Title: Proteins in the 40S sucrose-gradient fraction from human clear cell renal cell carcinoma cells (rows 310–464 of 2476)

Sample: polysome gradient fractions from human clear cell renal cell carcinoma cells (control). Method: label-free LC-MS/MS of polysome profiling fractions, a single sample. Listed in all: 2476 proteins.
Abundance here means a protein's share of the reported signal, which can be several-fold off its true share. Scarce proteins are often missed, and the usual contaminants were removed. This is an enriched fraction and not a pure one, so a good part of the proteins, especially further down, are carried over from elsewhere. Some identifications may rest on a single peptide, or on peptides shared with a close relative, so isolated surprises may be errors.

Transaldolase (TALDO1) [P37837]; 0.046%, usual location: nucleus and cytoplasm
ATP-dependent 6-phosphofructokinase, liver type (PFKL) [P17858]; 0.046%, usual location: cytoplasm
Very-long-chain (3R)-3-hydroxyacyl-CoA dehydratase 3 (HACD3) [Q9P035]; 0.046%, usual location: endoplasmic reticulum
Profilin-1 (PFN1) [P07737]; 0.046%, usual location: cytoplasm and cytoskeleton
Dolichyl-diphosphooligosaccharide--protein glycosyltransferase 48 kDa subunit (DDOST) [P39656]; 0.045%, usual location: endoplasmic reticulum
Proteasome subunit beta type-4 (PSMB4) [P28070]; 0.045%, usual location: cytoplasm and nucleus
Thioredoxin (TXN) [P10599]; 0.045%, usual location: nucleus and cytoplasm
Large ribosomal subunit protein mL43 (MRPL43) [Q8N983]; 0.044%, usual location: mitochondrion
Small ribosomal subunit protein uS5m (MRPS5) [P82675]; 0.044%, usual location: mitochondrion
Ezrin (EZR) [P15311]; 0.044%, usual location: apical cell membrane and cell projection
Large ribosomal subunit protein uL23m (MRPL23) [Q16540]; 0.043%, usual location: mitochondrion
Developmentally-regulated GTP-binding protein 1 (DRG1) [Q9Y295]; 0.043%, usual location: nucleus and cytoplasm
Transmembrane protein 33 (TMEM33) [P57088]; 0.043%, usual location: endoplasmic reticulum and melanosome
Complex I assembly factor ACAD9, mitochondrial (ACAD9) [Q9H845]; 0.043%, usual location: mitochondrion
DNA damage-binding protein 1 (DDB1) [Q16531]; 0.043%, usual location: cytoplasm and nucleus
NADH dehydrogenase [ubiquinone] flavoprotein 1, mitochondrial (NDUFV1) [P49821]; 0.043%, usual location: mitochondrion
Heterogeneous nuclear ribonucleoproteins C1/C2 (HNRNPC) [P07910]; 0.042%, usual location: nucleus
Tubulin gamma-1 chain (TUBG1) [P23258]; 0.042%, usual location: cytoplasm and cytoskeleton
26S proteasome non-ATPase regulatory subunit 14 (PSMD14) [O00487]; 0.042%
DNA repair protein RAD50 (RAD50) [Q92878]; 0.042%, usual location: nucleus and chromosome
Large ribosomal subunit protein mL40 (MRPL40) [Q9NQ50]; 0.041%, usual location: mitochondrion
Catalase (CAT) [P04040]; 0.041%, usual location: peroxisome
Pre-mRNA-processing factor 6 (PRPF6) [O94906]; 0.041%, usual location: nucleus and nucleoplasm
Sodium/potassium-transporting ATPase subunit alpha-1 (ATP1A1) [P05023]; 0.041%, usual location: cell membrane and basolateral cell membrane
Phosphoglycerate kinase 1 (PGK1) [P00558]; 0.041%, usual location: cytoplasm and cytosol
Gem-associated protein 4 (GEMIN4) [P57678]; 0.04%, usual location: cytoplasm and nucleus
ATP-dependent RNA helicase A (DHX9) [Q08211]; 0.04%, usual location: nucleus and nucleoplasm
Small ribosomal subunit protein mS26 (MRPS26) [Q9BYN8]; 0.04%, usual location: mitochondrion
Structural maintenance of chromosomes protein 2 (SMC2) [O95347]; 0.04%, usual location: nucleus and cytoplasm
Ubiquitin-like FUBI-ribosomal protein eS30 fusion protein (FAU) [P62861]; 0.04%, usual location: cytoplasm and nucleus
Anaphase-promoting complex subunit 7 (ANAPC7) [Q9UJX3]; 0.04%, usual location: cytoplasm and cytoskeleton
Nuclear mitotic apparatus protein 1 (NUMA1) [Q14980]; 0.04%, usual location: nucleus and nucleoplasm
Dynamin-like GTPase OPA1, mitochondrial (OPA1) [O60313]; 0.039%, usual location: mitochondrion
Plakophilin-3 (PKP3) [Q9Y446]; 0.039%, usual location: nucleus and cell junction
Hsc70-interacting protein (ST13) [P50502]; 0.039%, usual location: cytoplasm
ATP-citrate synthase (ACLY) [P53396]; 0.039%, usual location: cytoplasm and cytosol
Large ribosomal subunit protein mL53 (MRPL53) [Q96EL3]; 0.038%, usual location: mitochondrion
Alpha-actinin-4 (ACTN4) [O43707]; 0.038%, usual location: nucleus and cytoplasm
Tripeptidyl-peptidase 2 (TPP2) [P29144]; 0.038%, usual location: cytoplasm and nucleus
Small ribosomal subunit protein uS9m (MRPS9) [P82933]; 0.037%, usual location: mitochondrion
Transketolase (TKT) [P29401]; 0.037%
Endoplasmin (HSP90B1) [P14625]; 0.037%, usual location: endoplasmic reticulum and sarcoplasmic reticulum lumen
Splicing factor 3B subunit 1 (SF3B1) [O75533]; 0.037%, usual location: nucleus
Small ribosomal subunit protein uS2m (MRPS2) [Q9Y399]; 0.037%, usual location: mitochondrion
Protein disulfide-isomerase A3 (PDIA3) [P30101]; 0.037%, usual location: endoplasmic reticulum and melanosome
Vesicle-associated membrane protein-associated protein A (VAPA) [Q9P0L0]; 0.037%, usual location: endoplasmic reticulum and cell membrane
DNA replication licensing factor MCM7 (MCM7) [P33993]; 0.036%, usual location: nucleus and chromosome
Solute carrier family 12 member 2 (SLC12A2) [P55011]; 0.036%, usual location: basolateral cell membrane
Constitutive coactivator of PPAR-gamma-like protein 1 (FAM120A) [Q9NZB2]; 0.036%, usual location: cytoplasm and cell membrane
Poly [ADP-ribose] polymerase 1 (PARP1) [P09874]; 0.036%, usual location: chromosome and nucleus
Heterogeneous nuclear ribonucleoprotein R (HNRNPR) [O43390]; 0.036%, usual location: nucleus and microsome
La-related protein 1 (LARP1) [Q6PKG0]; 0.036%, usual location: cytoplasm and cytoplasmic granule
SERPINE1 mRNA-binding protein 1 (SERBP1) [Q8NC51]; 0.036%, usual location: cytoplasm and nucleus
Nascent polypeptide-associated complex subunit alpha, muscle-specific form (NACA) [E9PAV3]; 0.036%, usual location: cytoplasm and nucleus
Large ribosomal subunit protein uL14 (RPL23) [P62829]; 0.036%, usual location: cytoplasm
KH domain-containing, RNA-binding, signal transduction-associated protein 1 (KHDRBS1) [Q07666]; 0.035%, usual location: nucleus and cytoplasm
Prelamin-A/C (LMNA) [P02545]; 0.035%, usual location: nucleus and nucleoplasm
Splicing factor 3B subunit 3 (SF3B3) [Q15393]; 0.035%, usual location: nucleus
Cell division cycle protein 27 homolog (CDC27) [P30260]; 0.035%, usual location: nucleus and cytoplasm
Tetratricopeptide repeat protein 12 (TTC12) [Q9H892]; 0.035%, usual location: cytoplasm
Neutral alpha-glucosidase AB (GANAB) [Q14697]; 0.035%, usual location: endoplasmic reticulum and Golgi
Tropomyosin alpha-4 chain (TPM4) [P67936]; 0.034%, usual location: cytoplasm and cytoskeleton
14-3-3 protein gamma (YWHAG) [P61981]; 0.034%, usual location: cytoplasm and cytosol
Echinoderm microtubule-associated protein-like 4 (EML4) [Q9HC35]; 0.034%, usual location: cytoplasm and cytoskeleton
Tricarboxylate transport protein, mitochondrial (SLC25A1) [P53007]; 0.034%, usual location: mitochondrion
Eukaryotic translation initiation factor 5A-1 (EIF5A) [P63241]; 0.034%, usual location: cytoplasm and nucleus
Coatomer subunit delta (ARCN1) [P48444]; 0.034%, usual location: cytoplasm and Golgi
CD59 glycoprotein (CD59) [P13987]; 0.033%, usual location: cell membrane and secreted
WD repeat-containing protein 1 (WDR1) [O75083]; 0.033%, usual location: cytoplasm and cytoskeleton
Probable ATP-dependent RNA helicase DDX20 (DDX20) [Q9UHI6]; 0.033%, usual location: cytoplasm and nucleus
Prothymosin alpha (PTMA) [P06454]; 0.033%, usual location: nucleus
Programmed cell death protein 4 (PDCD4) [Q53EL6]; 0.033%, usual location: nucleus and cytoplasm
Actin, alpha cardiac muscle 1 (ACTC1) [P68032]; 0.033%, usual location: cytoplasm and cytoskeleton
Cytochrome b-c1 complex subunit 7 (UQCRB) [P14927]; 0.033%, usual location: mitochondrion
Protocadherin Fat 1 (FAT1) [Q14517]; 0.032%, usual location: cell membrane and nucleus
Large ribosomal subunit protein mL41 (MRPL41) [Q8IXM3]; 0.032%, usual location: mitochondrion
Large ribosomal subunit protein mL63 (MRPL57) [Q9BQC6]; 0.032%, usual location: mitochondrion
Heterogeneous nuclear ribonucleoprotein H (HNRNPH1) [P31943]; 0.032%, usual location: nucleus and nucleoplasm
Transferrin receptor protein 1 (TFRC) [P02786]; 0.032%, usual location: cell membrane and melanosome
Neurofibromin (NF1) [P21359]; 0.032%, usual location: nucleus and nucleolus
Trifunctional enzyme subunit alpha, mitochondrial (HADHA) [P40939]; 0.032%, usual location: mitochondrion
Poly(rC)-binding protein 1 (PCBP1) [Q15365]; 0.032%, usual location: nucleus and cytoplasm
Small ubiquitin-related modifier 2 (SUMO2) [P61956]; 0.032%, usual location: nucleus and pml body
Nucleosome assembly protein 1-like 1 (NAP1L1) [P55209]; 0.032%, usual location: nucleus and melanosome
NADH dehydrogenase [ubiquinone] iron-sulfur protein 2, mitochondrial (NDUFS2) [O75306]; 0.032%, usual location: mitochondrion
Cleavage and polyadenylation specificity factor subunit 5 (NUDT21) [O43809]; 0.031%, usual location: nucleus and cytoplasm
Elongation factor Tu, mitochondrial (TUFM) [P49411]; 0.031%, usual location: mitochondrion
ATP synthase F(0) complex subunit g, mitochondrial (ATP5MG) [O75964]; 0.031%, usual location: mitochondrion
Coatomer subunit gamma-2 (COPG2) [Q9UBF2]; 0.031%, usual location: cytoplasm and cytosol
Malate dehydrogenase, cytoplasmic (MDH1) [P40925]; 0.031%, usual location: cytoplasm and cytosol
Dolichyl-diphosphooligosaccharide--protein glycosyltransferase subunit STT3B (STT3B) [Q8TCJ2]; 0.031%, usual location: endoplasmic reticulum
Small ribosomal subunit protein bS1m (MRPS28) [Q9Y2Q9]; 0.031%, usual location: mitochondrion
Splicing factor U2AF 65 kDa subunit (U2AF2) [P26368]; 0.031%, usual location: nucleus
Calnexin (CANX) [P27824]; 0.031%, usual location: endoplasmic reticulum and mitochondrion
Dolichyl-diphosphooligosaccharide--protein glycosyltransferase subunit MAGT1 (MAGT1) [Q9H0U3]; 0.031%, usual location: cell membrane and endoplasmic reticulum
Mitochondrial adenyl nucleotide antiporter SLC25A24 (SLC25A24) [Q6NUK1]; 0.03%, usual location: mitochondrion
Heterogeneous nuclear ribonucleoprotein A/B (HNRNPAB) [Q99729]; 0.03%, usual location: nucleus and cytoplasm
Heterogeneous nuclear ribonucleoprotein A0 (HNRNPA0) [Q13151]; 0.03%, usual location: nucleus
Cleavage and polyadenylation specificity factor subunit 6 (CPSF6) [Q16630]; 0.03%, usual location: nucleus and nucleoplasm
14-3-3 protein beta/alpha (YWHAB) [P31946]; 0.03%, usual location: cytoplasm and melanosome
Eukaryotic translation initiation factor 4 gamma 2 (EIF4G2) [P78344]; 0.03%
High mobility group protein B1 (HMGB1) [P09429]; 0.03%, usual location: nucleus and chromosome
ATP-dependent RNA helicase DDX3X (DDX3X) [O00571]; 0.03%, usual location: cell membrane and nucleus
Anaphase-promoting complex subunit 1 (ANAPC1) [Q9H1A4]; 0.029%
Glutamine--fructose-6-phosphate aminotransferase [isomerizing] 1 (GFPT1) [Q06210]; 0.029%
Heat shock 70 kDa protein 4 (HSPA4) [P34932]; 0.029%, usual location: cytoplasm
Large ribosomal subunit protein eL19 (RPL19) [P84098]; 0.029%, usual location: cytoplasm
Ran GTPase-activating protein 1 (RANGAP1) [P46060]; 0.029%, usual location: cytoplasm and nucleus
Unconventional myosin-Id (MYO1D) [O94832]; 0.029%, usual location: cytoplasm and perikaryon
Small ribosomal subunit protein uS15m (MRPS15) [P82914]; 0.029%, usual location: mitochondrion
Sequestosome-1 (SQSTM1) [Q13501]; 0.028%, usual location: cytoplasmic vesicle and autophagosome
ATP-binding cassette sub-family F member 2 (ABCF2) [Q9UG63]; 0.028%
Splicing factor 3A subunit 1 (SF3A1) [Q15459]; 0.028%, usual location: nucleus
Cell division cycle protein 23 homolog (CDC23) [Q9UJX2]; 0.028%
NADH dehydrogenase [ubiquinone] 1 alpha subcomplex subunit 8 (NDUFA8) [P51970]; 0.028%, usual location: mitochondrion
Microtubule-associated protein 4 (MAP4) [P27816]; 0.028%, usual location: cytoplasm and cytoskeleton
Small ribosomal subunit protein uS7m (MRPS7) [Q9Y2R9]; 0.028%, usual location: mitochondrion
Elongation factor 1-alpha 2 (EEF1A2) [Q05639]; 0.028%, usual location: endoplasmic reticulum
Large ribosomal subunit protein mL55 (MRPL55) [Q7Z7F7]; 0.028%, usual location: mitochondrion
Cytoplasmic dynein 1 light intermediate chain 2 (DYNC1LI2) [O43237]; 0.027%, usual location: cytoplasm and cytoskeleton
Small nuclear ribonucleoprotein-associated proteins B and B' (SNRPB) [P14678]; 0.027%, usual location: cytoplasm and cytosol
E3 ubiquitin-protein ligase UBR5 (UBR5) [O95071]; 0.027%, usual location: nucleus and cytoplasm
U2 small nuclear ribonucleoprotein B'' (SNRPB2) [P08579]; 0.027%, usual location: nucleus
Exportin-2 (CSE1L) [P55060]; 0.027%, usual location: cytoplasm and nucleus
ER lumen protein-retaining receptor 2 (KDELR2) [P33947]; 0.027%, usual location: endoplasmic reticulum and Golgi
NADH dehydrogenase [ubiquinone] iron-sulfur protein 3, mitochondrial (NDUFS3) [O75489]; 0.027%, usual location: mitochondrion
Small nuclear ribonucleoprotein Sm D3 (SNRPD3) [P62318]; 0.027%, usual location: cytoplasm and cytosol
Pericentriolar material 1 protein (PCM1) [Q15154]; 0.027%, usual location: cytoplasm and cytoskeleton
Pre-mRNA-processing factor 19 (PRPF19) [Q9UMS4]; 0.027%, usual location: nucleus and nucleoplasm
Large ribosomal subunit protein uL4 (RPL4) [P36578]; 0.027%, usual location: cytoplasm
Condensin complex subunit 1 (NCAPD2) [Q15021]; 0.027%, usual location: nucleus and cytoplasm
Small ribosomal subunit protein mS34 (MRPS34) [P82930]; 0.027%, usual location: mitochondrion
Phosphoglycerate mutase 1 (PGAM1) [P18669]; 0.027%
Casein kinase II subunit alpha (CSNK2A1) [P68400]; 0.026%, usual location: nucleus
Calcium/calmodulin-dependent protein kinase type II subunit delta (CAMK2D) [Q13557]; 0.026%, usual location: cell membrane and sarcolemma
Spliceosome RNA helicase DDX39B (DDX39B) [Q13838]; 0.026%, usual location: nucleus and cytoplasm
UDP-glucose 6-dehydrogenase (UGDH) [O60701]; 0.026%
DNA replication licensing factor MCM6 (MCM6) [Q14566]; 0.026%, usual location: nucleus and chromosome
Non-POU domain-containing octamer-binding protein (NONO) [Q15233]; 0.026%, usual location: nucleus and nucleolus
Activating signal cointegrator 1 complex subunit 3 (ASCC3) [Q8N3C0]; 0.026%, usual location: nucleus and cytoplasm
Translationally-controlled tumor protein (TPT1) [P13693]; 0.026%, usual location: cytoplasm
Parkinson disease protein 7 (PARK7) [Q99497]; 0.026%, usual location: cell membrane and cytoplasm
Large ribosomal subunit protein bL32m (MRPL32) [Q9BYC8]; 0.026%, usual location: mitochondrion
Spectrin beta chain, non-erythrocytic 1 (SPTBN1) [Q01082]; 0.026%, usual location: cytoplasm and cytoskeleton
Small ribosomal subunit protein mS40 (MRPS18B) [Q9Y676]; 0.025%, usual location: mitochondrion
Pyruvate dehydrogenase protein X component, mitochondrial (PDHX) [O00330]; 0.025%, usual location: mitochondrion
Importin-5 (IPO5) [O00410]; 0.025%, usual location: cytoplasm and nucleus
Aldehyde dehydrogenase family 3 member A2 (ALDH3A2) [P51648]; 0.025%, usual location: microsome membrane and endoplasmic reticulum
Transmembrane protein 43 (TMEM43) [Q9BTV4]; 0.025%, usual location: endoplasmic reticulum and nucleus
Non-selective voltage-gated ion channel VDAC1 (VDAC1) [P21796]; 0.025%, usual location: mitochondrion and cell membrane
Gamma-tubulin complex component 3 (TUBGCP3) [Q96CW5]; 0.025%, usual location: cytoplasm and cytoskeleton
Cell division cycle protein 16 homolog (CDC16) [Q13042]; 0.024%, usual location: cytoplasm and cytoskeleton
Dolichyl-diphosphooligosaccharide--protein glycosyltransferase subunit STT3A (STT3A) [P46977]; 0.024%, usual location: endoplasmic reticulum
NADH dehydrogenase [ubiquinone] iron-sulfur protein 6, mitochondrial (NDUFS6) [O75380]; 0.024%, usual location: mitochondrion
Ras GTPase-activating protein-binding protein 2 (G3BP2) [Q9UN86]; 0.024%, usual location: cytoplasm and stress granule